At5g44730 – (thale cress) hypothetical protein in Arabidopsis thaliana

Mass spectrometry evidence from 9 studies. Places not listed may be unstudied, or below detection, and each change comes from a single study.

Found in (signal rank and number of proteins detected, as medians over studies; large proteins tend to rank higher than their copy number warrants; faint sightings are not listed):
shoot; #940 of 5000 (2 studies, 680 to 1200)
root; #2000 of 7100 (2 studies, 1200 to 2800)
seedling; #2600 of 4700 (3 studies, 2100 to 2900)

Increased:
leaves of 28-day-old Arabidopsis thaliana plants | pNHP1 line vs wild type | 2.1x (n=3)
leaves of 28-day-old Arabidopsis thaliana plants | pNHP2 line vs wild type | 2.1x (n=3)
3-day-old Arabidopsis thaliana seedlings | heterozygous uS10c deletion vs wild type | quantified only in uS10c het (n=3)
Arabidopsis thaliana Col-0 plants | carbon starvation vs control with carbon | 1.7x (n=4)
Arabidopsis thaliana Col-0 plants | nitrogen starvation vs control with nitrogen | 1.9x (n=4)
Arabidopsis thaliana plants | nitrogen starvation vs control with nitrogen, in atg7 knockout | 1.7x (n=4)